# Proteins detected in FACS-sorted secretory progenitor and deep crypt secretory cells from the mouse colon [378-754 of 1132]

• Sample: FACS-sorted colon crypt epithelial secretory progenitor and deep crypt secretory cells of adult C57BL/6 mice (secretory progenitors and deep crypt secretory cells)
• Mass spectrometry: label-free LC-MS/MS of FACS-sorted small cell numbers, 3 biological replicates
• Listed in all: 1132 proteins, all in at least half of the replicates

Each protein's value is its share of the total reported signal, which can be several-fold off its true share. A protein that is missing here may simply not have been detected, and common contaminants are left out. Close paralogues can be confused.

Chdh (Choline dehydrogenase, mitochondrial): 0.034%; Cyc1 (Cytochrome c1, heme protein, mitochondrial): 0.034%; Psmb6 (Proteasome subunit beta type-6): 0.034%; Copb1 (Coatomer subunit beta): 0.033%; Cct6a (T-complex protein 1 subunit zeta): 0.033%; Eif5a/Eif5a2 (Eukaryotic translation initiation factor 5A-1): 0.033%; Psma2 (Proteasome subunit alpha type-2): 0.033%; Pgls (6-phosphogluconolactonase): 0.033%; Ddx3x/D1Pas1 (ATP-dependent RNA helicase DDX3X): 0.033%.
Rps25 (Small ribosomal subunit protein eS25): 0.033%; Rps21 (Small ribosomal subunit protein eS21): 0.032%; Akr1c13 (Aldo-keto reductase family 1 member C13): 0.032%; Hnrnpa0 (Heterogeneous nuclear ribonucleoprotein A0): 0.032%; Sec61b (Protein transport protein Sec61 subunit beta): 0.032%; Eprs1 (Bifunctional glutamate/proline--tRNA ligase): 0.032%; Copb2 (Coatomer subunit beta'): 0.032%; Hnrnpd (Heterogeneous nuclear ribonucleoprotein D0): 0.032%; Pmm2 (Phosphomannomutase 2): 0.031%.
Ckap4 (Cytoskeleton-associated protein 4): 0.031%; Esd (S-formylglutathione hydrolase): 0.031%; Cbx3 (Chromobox protein homolog 3): 0.031%; Sec31a (Protein transport protein Sec31A): 0.031%; Ddah1 (N(G),N(G)-dimethylarginine dimethylaminohydrolase 1): 0.031%; CES1F_MOUSE (Carboxylesterase 1F {ECO:0000312): 0.031%; Mydgf (Myeloid-derived growth factor): 0.03%; Rab6a/Rab6b (Ras-related protein Rab-6A): 0.03%; Chgb (Secretogranin-1): 0.03%.
Rpl27a (Large ribosomal subunit protein uL15): 0.03%; Pigr (Polymeric immunoglobulin receptor): 0.03%; Ivd (Isovaleryl-CoA dehydrogenase, mitochondrial): 0.029%; Myo1a (Unconventional myosin-Ia): 0.029%; Ndufa8 (NADH dehydrogenase [ubiquinone] 1 alpha subcomplex subunit 8): 0.029%; Psma5 (Proteasome subunit alpha type-5): 0.029%; Retnlb (Resistin-like beta): 0.029%; Cmas (N-acylneuraminate cytidylyltransferase): 0.029%; Uggt1 (UDP-glucose:glycoprotein glucosyltransferase 1): 0.029%.
Rab14 (Ras-related protein Rab-14): 0.029%; Syncrip (Heterogeneous nuclear ribonucleoprotein Q): 0.029%; Fau (Ubiquitin-like FUBI-ribosomal protein eS30 fusion protein): 0.029%; Vdac3 (Non-selective voltage-gated ion channel VDAC3): 0.029%; Sf3a1 (Splicing factor 3A subunit 1): 0.029%; Srsf6 (Serine/arginine-rich splicing factor 6): 0.029%; Psmd2 (26S proteasome non-ATPase regulatory subunit 2): 0.029%; Rpl17 (Large ribosomal subunit protein uL22): 0.029%; Rpl28 (Large ribosomal subunit protein eL28): 0.029%.
Ak3 (GTP:AMP phosphotransferase AK3, mitochondrial): 0.029%; Hsd11b2 (11-beta-hydroxysteroid dehydrogenase type 2): 0.029%; Rab2a/Rab2b (Ras-related protein Rab-2A): 0.029%; Twf1 (Twinfilin-1): 0.029%; Cdh1 (Cadherin-1): 0.029%; Rpl19 (Large ribosomal subunit protein eL19): 0.028%; Srsf2 (Serine/arginine-rich splicing factor 2): 0.028%; Cldn3 (Claudin-3): 0.028%; Gpx2 (Glutathione peroxidase 2): 0.028%.
Atp2a2 (Sarcoplasmic/endoplasmic reticulum calcium ATPase 2): 0.028%; Rpl21 (Large ribosomal subunit protein eL21): 0.028%; Rps15a (Small ribosomal subunit protein uS8): 0.027%; Lman1 (Protein ERGIC-53): 0.027%; Tra2b (Transformer-2 protein homolog beta): 0.027%; Aldh18a1 (Delta-1-pyrroline-5-carboxylate synthase): 0.027%; Rps15 (Small ribosomal subunit protein uS19): 0.027%, detected in 2 of 3; Gsto1 (Glutathione S-transferase omega-1): 0.027%; Ppa1 (Inorganic pyrophosphatase): 0.027%.
Ube2n (Ubiquitin-conjugating enzyme E2 N): 0.027%; Trap1 (Heat shock protein 75 kDa, mitochondrial): 0.027%; Dlat (Dihydrolipoyllysine-residue acetyltransferase component of pyruvate dehydrogenase complex, mitochondrial): 0.027%; Ddx17 (Probable ATP-dependent RNA helicase DDX17): 0.027%; Sf3b3 (Splicing factor 3B subunit 3): 0.027%; Uqcr10 (Cytochrome b-c1 complex subunit 9): 0.027%; Oxct1 (Succinyl-CoA:3-ketoacid coenzyme A transferase 1, mitochondrial): 0.026%; Pycard (Apoptosis-associated speck-like protein containing a CARD): 0.026%; Prdx3 (Thioredoxin-dependent peroxide reductase, mitochondrial): 0.026%.
Mptx1 (Mucosal pentraxin): 0.026%, detected in 2 of 3; Cyb5r3 (NADH-cytochrome b5 reductase 3): 0.026%; Srrm2 (Serine/arginine repetitive matrix protein 2): 0.026%; Anxa5 (Annexin A5): 0.026%; Rps24 (Small ribosomal subunit protein eS24): 0.026%; MIA3_MOUSE (Melanoma inhibitory activity protein 3): 0.026%; Hsd17b10 (3-hydroxyacyl-CoA dehydrogenase type-2): 0.026%; Erp44 (Endoplasmic reticulum resident protein 44): 0.025%; Rpl13a (Large ribosomal subunit protein uL13): 0.025%.
Cycs (Cytochrome c, somatic): 0.025%; Sarnp (SAP domain-containing ribonucleoprotein): 0.025%; Clic1 (Chloride intracellular channel protein 1): 0.025%; Pdhb (Pyruvate dehydrogenase E1 component subunit beta, mitochondrial): 0.025%; Pdcd6ip (Programmed cell death 6-interacting protein): 0.025%; Ppif (Peptidyl-prolyl cis-trans isomerase F, mitochondrial): 0.025%; Akr1b1 (Aldo-keto reductase family 1 member B1): 0.024%; Arpc4 (Actin-related protein 2/3 complex subunit 4): 0.024%; Rps23 (Small ribosomal subunit protein uS12): 0.024%.
Bcas1 (Breast carcinoma-amplified sequence 1 homolog): 0.024%; Rab7a (Ras-related protein Rab-7a): 0.024%; ACOC_MOUSE (Cytoplasmic aconitate hydratase): 0.024%; Hk1 (Hexokinase-1): 0.024%; Nmes1 (Normal mucosa of esophagus-specific gene 1 protein): 0.024%; Matr3 (Matrin-3): 0.024%; Lbr (Delta(14)-sterol reductase LBR): 0.024%; Uap1 (UDP-N-acetylhexosamine pyrophosphorylase): 0.024%; Elavl1 (ELAV-like protein 1): 0.024%.
Tpm4 (Tropomyosin alpha-4 chain): 0.023%; Ndufs6 (NADH dehydrogenase [ubiquinone] iron-sulfur protein 6, mitochondrial): 0.023%; Naca (Nascent polypeptide-associated complex subunit alpha): 0.023%; Ndufs3 (NADH dehydrogenase [ubiquinone] iron-sulfur protein 3, mitochondrial): 0.023%; Rbm3 (RNA-binding protein 3): 0.023%; Muc13 (Mucin-13): 0.023%; Rps5 (Small ribosomal subunit protein uS7): 0.023%; Ywhag (14-3-3 protein gamma): 0.023%; Sucla2 (Succinate--CoA ligase [ADP-forming] subunit beta, mitochondrial): 0.023%.
Cope (Coatomer subunit epsilon): 0.022%; Park7 (Parkinson disease protein 7 homolog): 0.022%; Decr1 (2,4-dienoyl-CoA reductase [(3E)-enoyl-CoA-producing], mitochondrial): 0.022%; Eif3a (Eukaryotic translation initiation factor 3 subunit A): 0.022%; Dsg2 (Desmoglein-2): 0.022%; Rpl35 (Large ribosomal subunit protein uL29): 0.022%; Hint1 (Adenosine 5'-monophosphoramidase HINT1): 0.022%, detected in 2 of 3; Mrpl12 (Large ribosomal subunit protein bL12m): 0.022%; Hmga1 (High mobility group protein HMG-I/HMG-Y): 0.022%.
Psmb5 (Proteasome subunit beta type-5): 0.022%; Pygb (Glycogen phosphorylase, brain form): 0.022%; Sord (Sorbitol dehydrogenase): 0.022%; Ugdh (UDP-glucose 6-dehydrogenase): 0.022%; Pcbp2 (Poly(rC)-binding protein 2): 0.022%; NLTP_MOUSE (Non-specific lipid-transfer protein): 0.022%; Copz1 (Coatomer subunit zeta-1): 0.022%; Ddx21 (Nucleolar RNA helicase 2): 0.022%; Ndufb4 (NADH dehydrogenase [ubiquinone] 1 beta subcomplex subunit 4): 0.022%.
Myl12b (Myosin regulatory light chain 12B): 0.021%; Eif4g1 (Eukaryotic translation initiation factor 4 gamma 1): 0.021%; Rtcb (RNA-splicing ligase RtcB homolog): 0.021%; Bdh1 (D-beta-hydroxybutyrate dehydrogenase, mitochondrial): 0.021%; Rpl30 (Large ribosomal subunit protein eL30): 0.021%; Ndufa9 (NADH dehydrogenase [ubiquinone] 1 alpha subcomplex subunit 9, mitochondrial): 0.021%; Stmn1 (Stathmin): 0.021%; Ociad2 (OCIA domain-containing protein 2): 0.021%; Eif4b (Eukaryotic translation initiation factor 4B): 0.021%.
Vapa (Vesicle-associated membrane protein-associated protein A): 0.021%; Acaa1a/Acaa1b (3-ketoacyl-CoA thiolase A, peroxisomal): 0.021%; Ssr4 (Translocon-associated protein subunit delta): 0.02%; Uqcrq (Cytochrome b-c1 complex subunit 8): 0.02%; G3bp1 (Ras GTPase-activating protein-binding protein 1): 0.02%; Eif2s3x (Eukaryotic translation initiation factor 2 subunit 3, X-linked): 0.02%; Rps12 (Small ribosomal subunit protein eS12): 0.02%; Capza2 (F-actin-capping protein subunit alpha-2): 0.02%; Dars1 (Aspartate--tRNA ligase, cytoplasmic): 0.02%.
Psma3 (Proteasome subunit alpha type-3): 0.02%; Ruvbl2 (RuvB-like 2): 0.02%; Rpl24 (Large ribosomal subunit protein eL24): 0.02%; Rab1b (Ras-related protein Rab-1B): 0.02%; Ndrg1 (Protein NDRG1): 0.02%; Psmc4 (26S proteasome regulatory subunit 6B): 0.02%; Ndufa7 (NADH dehydrogenase [ubiquinone] 1 alpha subcomplex subunit 7): 0.02%; Cpt2 (Carnitine O-palmitoyltransferase 2, mitochondrial): 0.02%; Lta4h (Leukotriene A-4 hydrolase): 0.02%.
Rpl35a (Large ribosomal subunit protein eL33): 0.02%; Pcbd1 (Pterin-4-alpha-carbinolamine dehydratase): 0.02%; Rps26 (Small ribosomal subunit protein eS26): 0.02%, detected in 2 of 3; Pcca (Propionyl-CoA carboxylase alpha chain, mitochondrial): 0.019%; Lrpprc (Leucine-rich PPR motif-containing protein, mitochondrial): 0.019%; Gmppb (Mannose-1-phosphate guanylyltransferase catalytic subunit beta): 0.019%; Psmc2 (26S proteasome regulatory subunit 7): 0.019%; Itgb4 (Integrin beta-4): 0.019%; Eif4h (Eukaryotic translation initiation factor 4H): 0.019%.
Stip1 (Stress-induced-phosphoprotein 1): 0.019%; Gnb2/Gnb4 (Guanine nucleotide-binding protein G(I)/G(S)/G(T) subunit beta-2): 0.019%; Kars1 (Lysine--tRNA ligase): 0.019%; Bcap31 (B-cell receptor-associated protein 31): 0.019%; Dpp3 (Dipeptidyl peptidase 3): 0.019%; Pdha1 (Pyruvate dehydrogenase E1 component subunit alpha, somatic form, mitochondrial): 0.019%; Gsr (Glutathione reductase, mitochondrial): 0.019%; Kctd12 (BTB/POZ domain-containing protein KCTD12): 0.019%; Rab10/Rab13 (Ras-related protein Rab-10): 0.019%.
Tuba4a (Tubulin alpha-4A chain): 0.019%; Kif5b (Kinesin-1 heavy chain): 0.019%; Sec23b (Protein transport protein Sec23B): 0.019%; Rbbp7 (Histone-binding protein RBBP7): 0.019%; Pgm3 (Phosphoacetylglucosamine mutase): 0.019%; Rbm14 (RNA-binding protein 14): 0.019%; Hibch (3-hydroxyisobutyryl-CoA hydrolase, mitochondrial): 0.019%; Atp5if1 (ATPase inhibitor, mitochondrial): 0.018%; Eif3i (Eukaryotic translation initiation factor 3 subunit I): 0.018%.
Psmb4 (Proteasome subunit beta type-4): 0.018%; Hsd17b4 (Peroxisomal multifunctional enzyme type 2): 0.018%; Acot7 (Cytosolic acyl coenzyme A thioester hydrolase): 0.018%; Ube2v1 (Ubiquitin-conjugating enzyme E2 variant 1): 0.018%; Me2 (NAD-dependent malic enzyme, mitochondrial): 0.018%, detected in 2 of 3; Cttn (Src substrate cortactin): 0.018%; Arfgap3 (ADP-ribosylation factor GTPase-activating protein 3): 0.018%; Rpl38 (Large ribosomal subunit protein eL38): 0.018%; Cct7 (T-complex protein 1 subunit eta): 0.018%.
Raly (RNA-binding protein Raly): 0.018%; Ptms (Parathymosin): 0.017%; Pc (Pyruvate carboxylase, mitochondrial): 0.017%; Mmut (Methylmalonyl-CoA mutase, mitochondrial): 0.017%; Nsfl1c (NSFL1 cofactor p47): 0.017%; Ces1 (Liver carboxylesterase 1): 0.017%; Eif6 (Eukaryotic translation initiation factor 6): 0.017%; Eif3b (Eukaryotic translation initiation factor 3 subunit B): 0.017%; Coro1b (Coronin-1B): 0.017%.
Snrpd3 (Small nuclear ribonucleoprotein Sm D3): 0.017%; Myo1d (Unconventional myosin-Id): 0.017%; Eif4a3 (Eukaryotic initiation factor 4A-III): 0.017%; Atp6v1a (V-type proton ATPase catalytic subunit A): 0.017%; Shmt1 (Serine hydroxymethyltransferase, cytosolic): 0.017%; Fbp2 (Fructose-1,6-bisphosphatase isozyme 2): 0.017%; Gars1 (Glycine--tRNA ligase): 0.017%; Tmod3 (Tropomodulin-3): 0.017%; Nedd8 (Ubiquitin-like protein NEDD8): 0.017%.
Tars1 (Threonine--tRNA ligase 1, cytoplasmic): 0.017%; Mecr (Enoyl-[acyl-carrier-protein] reductase, mitochondrial): 0.016%; Prpf19 (Pre-mRNA-processing factor 19): 0.016%; Capza1 (F-actin-capping protein subunit alpha-1): 0.016%; Hint2 (Adenosine 5'-monophosphoramidase HINT2): 0.016%; Ndufb8 (NADH dehydrogenase [ubiquinone] 1 beta subcomplex subunit 8, mitochondrial): 0.016%; FAM120A (Constitutive coactivator of PPAR-gamma-like protein 1): 0.016%; Eif1/Eif1b (Eukaryotic translation initiation factor 1): 0.016%, detected in 2 of 3; Prdx5 (Peroxiredoxin-5, mitochondrial): 0.016%, detected in 2 of 3.
Cbr3 (Carbonyl reductase [NADPH] 3): 0.016%; Tpt1 (Translationally-controlled tumor protein): 0.016%; Rpl18a (Large ribosomal subunit protein eL20): 0.016%; Tln1 (Talin-1): 0.016%; Tpr (Nucleoprotein TPR): 0.016%; Cat (Catalase): 0.016%; Klk1 (Kallikrein-1): 0.016%; Ndufb10 (NADH dehydrogenase [ubiquinone] 1 beta subcomplex subunit 10): 0.016%; Rap1b/Rap1a (Ras-related protein Rap-1b): 0.016%, detected in 2 of 3.
Txnrd1 (Thioredoxin reductase 1, cytoplasmic): 0.016%; Cgn (Cingulin): 0.016%; Nolc1 (Nucleolar and coiled-body phosphoprotein 1): 0.016%; G6pdx (Glucose-6-phosphate 1-dehydrogenase X): 0.016%; Fus (RNA-binding protein FUS): 0.016%; Nt5c (5'(3')-deoxyribonucleotidase, cytosolic type): 0.016%, detected in 2 of 3; Ssr1 (Translocon-associated protein subunit alpha): 0.015%; Etfdh (Electron transfer flavoprotein-ubiquinone oxidoreductase, mitochondrial): 0.015%; Mapre1 (Microtubule-associated protein RP/EB family member 1): 0.015%.
Pgrmc1 (Membrane-associated progesterone receptor component 1): 0.015%; Dbt (Lipoamide acyltransferase component of branched-chain alpha-keto acid dehydrogenase complex, mitochondrial): 0.015%; Pcna (Proliferating cell nuclear antigen): 0.015%; Mlec (Malectin): 0.015%; Fkbp2 (Peptidyl-prolyl cis-trans isomerase FKBP2): 0.015%; Psmc6 (26S proteasome regulatory subunit 10B): 0.015%; Fubp1 (Far upstream element-binding protein 1): 0.015%; Gnai2 (Guanine nucleotide-binding protein G(i) subunit alpha-2): 0.015%; Adh5 (Alcohol dehydrogenase class-3): 0.015%.
Ech1 (Delta(3,5)-Delta(2,4)-dienoyl-CoA isomerase, mitochondrial): 0.015%; Stt3a (Dolichyl-diphosphooligosaccharide--protein glycosyltransferase subunit STT3A): 0.015%; Anp32a (Acidic leucine-rich nuclear phosphoprotein 32 family member A): 0.015%; Cdv3 (Protein CDV3): 0.015%; Snrpd2 (Small nuclear ribonucleoprotein Sm D2): 0.015%; Grpel1 (GrpE protein homolog 1, mitochondrial): 0.015%; Pak2 (Serine/threonine-protein kinase PAK 2): 0.015%; Psma4 (Proteasome subunit alpha type-4): 0.015%; Cyp2c55 (Cytochrome P450 2C55): 0.015%, detected in 2 of 3.
Ndufb6 (NADH dehydrogenase [ubiquinone] 1 beta subcomplex subunit 6): 0.015%; Glod4 (Glyoxalase domain-containing protein 4): 0.015%; Ndufa10 (NADH dehydrogenase [ubiquinone] 1 alpha subcomplex subunit 10, mitochondrial): 0.014%; Dync1i2 (Cytoplasmic dynein 1 intermediate chain 2): 0.014%; Ndufc2 (NADH dehydrogenase [ubiquinone] 1 subunit C2): 0.014%; Pa2g4 (Proliferation-associated protein 2G4): 0.014%, detected in 2 of 3; Rps6ka1 (Ribosomal protein S6 kinase alpha-1): 0.014%; Selenom (Selenoprotein M): 0.014%; Lad1 (Ladinin-1): 0.014%.
Ssb (Lupus La protein homolog): 0.014%; Plgrkt (Plasminogen receptor (KT)): 0.014%; APEH_MOUSE (Acylamino-acid-releasing enzyme): 0.014%; Rbbp4 (Histone-binding protein RBBP4): 0.014%; Snrpb/Snrpn (Small nuclear ribonucleoprotein-associated protein B): 0.014%; Ddb1 (DNA damage-binding protein 1): 0.014%; Actr3 (Actin-related protein 3): 0.014%; Lonp1 (Lon protease homolog, mitochondrial): 0.014%; Entpd5 (Ectonucleoside triphosphate diphosphohydrolase 5): 0.014%, detected in 2 of 3.
Vapb (Vesicle-associated membrane protein-associated protein B): 0.014%; Pgm2 (Phosphopentomutase): 0.014%; Mat2a (S-adenosylmethionine synthase isoform type-2): 0.013%; Pafah1b3 (Platelet-activating factor acetylhydrolase IB subunit alpha1): 0.013%; Ccar2 (Cell cycle and apoptosis regulator protein 2): 0.013%; Txnl1 (Thioredoxin-like protein 1): 0.013%; Mapk1 (Mitogen-activated protein kinase 1): 0.013%; Pycr3 (Pyrroline-5-carboxylate reductase 3): 0.013%; Tmt1b (Thiol S-methyltransferase TMT1B): 0.013%.
Erp29 (Endoplasmic reticulum resident protein 29): 0.013%; Nop56 (Nucleolar protein 56): 0.013%; Ergic1 (Endoplasmic reticulum-Golgi intermediate compartment protein 1): 0.013%; Acsm3 (Acyl-coenzyme A synthetase ACSM3, mitochondrial): 0.013%, detected in 2 of 3; Eif3c (Eukaryotic translation initiation factor 3 subunit C): 0.013%; Arhgap1 (Rho GTPase-activating protein 1): 0.013%; Spr (Sepiapterin reductase): 0.013%; Vamp3 (Vesicle-associated membrane protein 3): 0.013%; Dnaja1 (DnaJ homolog subfamily A member 1): 0.013%.
Psmd7 (26S proteasome non-ATPase regulatory subunit 7): 0.013%; Pabpn1 (Polyadenylate-binding protein 2): 0.013%; Ndufv1 (NADH dehydrogenase [ubiquinone] flavoprotein 1, mitochondrial): 0.012%; Serpinb6 (Serpin B6): 0.012%; Ndufv2 (NADH dehydrogenase [ubiquinone] flavoprotein 2, mitochondrial): 0.012%; Rbm39 (RNA-binding protein 39): 0.012%; Efhd2 (EF-hand domain-containing protein D2): 0.012%; Tm9sf4 (Transmembrane 9 superfamily member 4): 0.012%; Mcm7 (DNA replication licensing factor MCM7): 0.012%.
Mtdh (Protein LYRIC): 0.012%; Rpl10 (Large ribosomal subunit protein uL16): 0.012%; Myo6 (Unconventional myosin-VI): 0.012%; Dnpep (Aspartyl aminopeptidase): 0.012%; Rnh1 (Ribonuclease inhibitor): 0.012%; Caprin1 (Caprin-1): 0.012%; Cnpy2 (Protein canopy homolog 2): 0.012%; Ndufa2 (NADH dehydrogenase [ubiquinone] 1 alpha subcomplex subunit 2): 0.012%, detected in 2 of 3; Tjp2 (Tight junction protein 2): 0.012%.
Ndufa6 (NADH dehydrogenase [ubiquinone] 1 alpha subcomplex subunit 6): 0.012%; Slc16a1 (Monocarboxylate transporter 1): 0.012%; Pcnp (PEST proteolytic signal-containing nuclear protein): 0.012%; Aldh9a1 (4-trimethylaminobutyraldehyde dehydrogenase): 0.012%; Kgd4 (Alpha-ketoglutarate dehydrogenase component 4): 0.012%; Chmp4b (Charged multivesicular body protein 4b): 0.012%; Prpf8 (Pre-mRNA-processing-splicing factor 8): 0.012%; Cps1 (Carbamoyl-phosphate synthase [ammonia], mitochondrial): 0.012%; Cdc42 (Cell division control protein 42 homolog): 0.012%, detected in 2 of 3.
Thrap3 (Thyroid hormone receptor-associated protein 3): 0.011%; Pccb (Propionyl-CoA carboxylase beta chain, mitochondrial): 0.011%; Apool (MICOS complex subunit Mic27): 0.011%; Tmed9 (Transmembrane emp24 domain-containing protein 9): 0.011%; Glrx5 (Glutaredoxin-related protein 5, mitochondrial): 0.011%; Mogs (Mannosyl-oligosaccharide glucosidase): 0.011%; Atp2b1 (Plasma membrane calcium-transporting ATPase 1): 0.011%; Erap1 (Endoplasmic reticulum aminopeptidase 1): 0.011%; Dhrs4 (Dehydrogenase/reductase SDR family member 4): 0.011%.
Hsd17b12 (Very-long-chain 3-oxoacyl-CoA reductase): 0.011%; Nherf1 (Na(+)/H(+) exchange regulatory cofactor NHE-RF1): 0.011%; Mylk (Myosin light chain kinase, smooth muscle): 0.011%; Pklr (Pyruvate kinase PKLR): 0.011%; Cstb (Cystatin-B): 0.011%; Eftud2 (116 kDa U5 small nuclear ribonucleoprotein component): 0.011%; Erlin2 (Erlin-2): 0.011%; Aldh3a2 (Aldehyde dehydrogenase family 3 member A2): 0.011%; Csnk2a1 (Casein kinase II subunit alpha): 0.011%.
Itgb1 (Integrin beta-1): 0.011%; Cndp2 (Cytosolic non-specific dipeptidase): 0.011%; Psmc3 (26S proteasome regulatory subunit 6A): 0.011%, detected in 2 of 3; Dhx15 (ATP-dependent RNA helicase DHX15): 0.011%; Psmc1 (26S proteasome regulatory subunit 4): 0.011%; Acin1 (Apoptotic chromatin condensation inducer in the nucleus): 0.011%; Fabp2 (Fatty acid-binding protein, intestinal): 0.011%; Banf1 (Barrier-to-autointegration factor): 0.011%; Bpnt1 (3'(2'),5'-bisphosphate nucleotidase 1): 0.011%.
Gsdmc2 (Gasdermin-C2): 0.011%; Itga6 (Integrin alpha-6): 0.011%; Tcof1 (Treacle protein): 0.011%; Pfkl (ATP-dependent 6-phosphofructokinase, liver type): 0.01%; Smc1a (Structural maintenance of chromosomes protein 1A): 0.01%; Srsf10 (Serine/arginine-rich splicing factor 10): 0.01%, detected in 2 of 3; Ndufa5 (NADH dehydrogenase [ubiquinone] 1 alpha subcomplex subunit 5): 0.01%, detected in 2 of 3; Ddt (D-dopachrome decarboxylase): 0.01%; Snrpe (Small nuclear ribonucleoprotein E): 0.01%.
Hcfc1 (Host cell factor 1): 0.01%; Eif3g (Eukaryotic translation initiation factor 3 subunit G): 0.01%, detected in 2 of 3; Sf3b1 (Splicing factor 3B subunit 1): 0.01%, detected in 2 of 3; Ndufb3 (NADH dehydrogenase [ubiquinone] 1 beta subcomplex subunit 3): 0.01%; Gss (Glutathione synthetase): 0.01%; Gpa33 (Cell surface A33 antigen): 0.01%; Btf3 (Transcription factor BTF3): 0.01%, detected in 2 of 3; Slc3a2 (Amino acid transporter heavy chain SLC3A2): 0.01%; Eif2a (Eukaryotic translation initiation factor 2A): 0.01%.
Cbs (Cystathionine beta-synthase): 0.01%; Eml4 (Echinoderm microtubule-associated protein-like 4): 0.01%; Sf3a3 (Splicing factor 3A subunit 3): 0.0099%; Ddx1 (ATP-dependent RNA helicase DDX1): 0.0099%, detected in 2 of 3; Smarca4 (SWI/SNF-related matrix-associated actin-dependent regulator of chromatin subfamily A member 4): 0.0098%; Septin7 (Septin-7): 0.0098%; Actr2 (Actin-related protein 2): 0.0097%; Iars2 (Isoleucine--tRNA ligase, mitochondrial): 0.0097%; Api5 (Apoptosis inhibitor 5): 0.0097%.
Mcm3 (DNA replication licensing factor MCM3): 0.0097%; Impdh2 (Inosine-5'-monophosphate dehydrogenase 2): 0.0096%; Srprb (Signal recognition particle receptor subunit beta): 0.0096%; Phgdh (D-3-phosphoglycerate dehydrogenase): 0.0096%; Pnp (Purine nucleoside phosphorylase): 0.0095%, detected in 2 of 3; Gatd3 (Glutamine amidotransferase-like class 1 domain-containing protein 3, mitochondrial): 0.0095%, detected in 2 of 3; Acss1 (Acetyl-coenzyme A synthetase 2-like, mitochondrial): 0.0095%; Snu13 (NHP2-like protein 1): 0.0095%.